== Pseudomonas putida gltJ (Glutamate / aspartate ABC transporter-permease subunit) ==

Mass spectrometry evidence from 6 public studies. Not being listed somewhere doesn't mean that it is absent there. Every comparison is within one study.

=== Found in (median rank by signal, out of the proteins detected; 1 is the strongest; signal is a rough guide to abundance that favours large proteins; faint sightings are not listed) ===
- cultured cells | rank 1000 of 2100 (6 studies, 470 to 1100)

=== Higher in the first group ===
- isoprenol vs no isoprenol [Pseudomonas putida KT2440 strain HGL0496 cultured in M9 glucose medium]: 7.2-fold (n=3)
- isoprenol vs no isoprenol [Pseudomonas putida KT2440 strain HGL0500 cultured in M9 glucose medium]: 8.6-fold (n=3)
- isoprenol vs no isoprenol [Pseudomonas putida KT2440 strain HGL0638 cultured in M9 glucose medium]: 3.5-fold (n=3)
- isoprenol vs no isoprenol [Pseudomonas putida KT2440 strain HGL0640 cultured in M9 glucose medium]: 2.2-fold (n=3)
- CRISPRi PP_0368+PP_0528+PP_0812 vs control strain [Pseudomonas putida KT2440 CRISPRi strains engineered for isoprenol production]: 1.6-fold (n=3)
- CRISPRi PP_0368+PP_0751+PP_0813 vs control strain [Pseudomonas putida KT2440 CRISPRi strains engineered for isoprenol production]: 1.7-fold (n=3)
- CRISPRi PP_0368+PP_0812+PP_0814 vs control strain [Pseudomonas putida KT2440 CRISPRi strains engineered for isoprenol production]: 2-fold (n=3)
- CRISPRi PP_0812+PP_0813+PP_0814 vs control strain [Pseudomonas putida KT2440 CRISPRi strains engineered for isoprenol production]: 1.6-fold (n=3)